# PKN1, Uncharacterized protein in Sus scrofa

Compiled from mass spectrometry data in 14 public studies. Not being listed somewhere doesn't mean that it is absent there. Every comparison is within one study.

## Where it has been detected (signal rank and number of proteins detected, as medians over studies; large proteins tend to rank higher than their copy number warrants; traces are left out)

pancreatic ductal organoids: no. 2800 of 8300 (1 study)
lung: no. 2400 of 6100 (1 study)
cecum: no. 1900 of 3500 (1 study)
airway leukocytes: no. 1700 of 2400 (1 study)
left ventricle: no. 2400 of 5000 (1 study)
lung: no. 2400 of 4600 (1 study)
right ventricle: no. 2600 of 5000 (1 study)
proximal colon: no. 2200 of 3500 (1 study)
left atrium: no. 2700 of 5200 (1 study)
right atrium: no. 2700 of 5200 (1 study)
lung lower lobe: no. 2200 of 3200 (1 study)
distal colon: no. 2200 of 3200 (1 study)
pituitary gland: no. 3200 of 6400 (1 study)
pancreas: no. 3600 of 6500 (2 studies, 3500 to 3700)
cerebral cortex: no. 3100 of 4600 (1 study)
liver: no. 3500 of 5600 (1 study)
caudate nucleus: no. 3400 of 5100 (1 study)
endometrium: no. 3400 of 5100 (1 study)
anterior pituitary cells: no. 4300 of 6400 (1 study)